== Sus scrofa GHITM (Growth hormone-inducible transmembrane protein) ==

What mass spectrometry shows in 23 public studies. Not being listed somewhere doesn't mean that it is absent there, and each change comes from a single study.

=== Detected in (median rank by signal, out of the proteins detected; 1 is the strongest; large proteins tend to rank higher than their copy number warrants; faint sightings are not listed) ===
distal colon; rank 450 of 3200 (1 study)
proximal colon; rank 500 of 3500 (1 study)
cecum; rank 510 of 3500 (1 study)
pancreatic ductal organoids; rank 940 of 8300 (1 study)
heart; rank 610 of 2400 (1 study)
sperm; rank 550 of 1700 (1 study)
longissimus dorsi muscle; rank 980 of 5100 (1 study)
duodenum; rank 820 of 3500 (1 study)
liver; rank 1200 of 5600 (1 study)
heart left ventricle; rank 830 of 2400 (2 studies, 740 to 920)
sperm; rank 680 of 1500 (2 studies, 560 to 800)
stomach pylorus; rank 1000 of 3000 (1 study)
kidney; rank 1100 of 3300 (1 study)
anterior pituitary cells; rank 1600 of 6400 (1 study)
IPEC-J2 cells; rank 970 of 2000 (1 study)
ileum; rank 1400 of 3300 (1 study)
jejunum; rank 1500 of 3500 (1 study)
caudate nucleus; rank 1900 of 5100 (1 study)
pituitary gland; rank 2200 of 6400 (1 study)
IPEC-J2 cells (Sus scrofa with Salmonella enterica); rank 1300 of 2100 (1 study)
cerebral cortex; rank 2000 of 4600 (1 study)
endometrium; rank 2200 of 5100 (1 study)
lung; rank 2200 of 4600 (1 study)
right atrium; rank 2400 of 5200 (1 study)
right ventricle; rank 2600 of 5000 (1 study)
granulosa cells; rank 2300 of 3700 (2 studies, 2200 to 2500)
left ventricle; rank 3000 of 5000 (1 study)
pancreas; rank 3500 of 6500 (2 studies, 3500 to 3600)
left atrium; rank 3200 of 5200 (1 study)
lung; rank 3900 of 6100 (1 study)